**DNA-directed RNA polymerase subunit beta' (rpoC), Vibrio parahaemolyticus**

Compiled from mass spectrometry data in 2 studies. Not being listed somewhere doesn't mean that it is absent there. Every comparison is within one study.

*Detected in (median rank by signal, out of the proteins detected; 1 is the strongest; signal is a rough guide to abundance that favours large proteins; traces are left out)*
- cultured cells [rank 11 of 2200 (1 study)]
- biofilm [rank 33 of 1600 (1 study)]

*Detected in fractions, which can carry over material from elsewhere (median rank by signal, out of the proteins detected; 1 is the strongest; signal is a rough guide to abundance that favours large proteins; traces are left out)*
- cultured cells, culture medium [rank 110 of 790 (1 study)]

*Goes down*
- Δhcp2 (inactive T6SS2) vs hcp2 intact, both Δhcp1 — culture medium of Vibrio parahaemolyticus RIMD 2210633 Δhcp1 expressing TfoX, grown in LB with arabinose — 2.6× (n=3)